## beta-Tocopherol

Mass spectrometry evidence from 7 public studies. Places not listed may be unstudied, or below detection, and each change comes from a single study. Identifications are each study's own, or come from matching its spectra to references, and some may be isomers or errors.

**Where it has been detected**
blood serum (Homo sapiens): 3 studies
blood plasma (Homo sapiens): 2 studies
feces (Felis catus): 1 study
feces (Homo sapiens): 1 study
cecal contents (Mus musculus with Clostridium sporogenes): 1 study
feces (Mus musculus with Clostridium sporogenes): 1 study
blood serum (Mus musculus): 1 study
urine (Mus musculus): 1 study
feces (microbial community with Homo sapiens): 1 study